Homo sapiens TRG14 Transformation-related protein 14

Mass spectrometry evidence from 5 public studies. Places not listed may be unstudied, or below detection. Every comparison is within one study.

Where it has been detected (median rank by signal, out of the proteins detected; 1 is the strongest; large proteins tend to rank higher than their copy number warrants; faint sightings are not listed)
• craniopharyngioma [no. 1000 of 5300 (1 study)]
• mitral valve [no. 420 of 780 (1 study)]
• coronary artery smooth muscle cells [no. 1000 of 3600 (2 studies)]
• T24 cells [no. 2400 of 5700 (1 study)]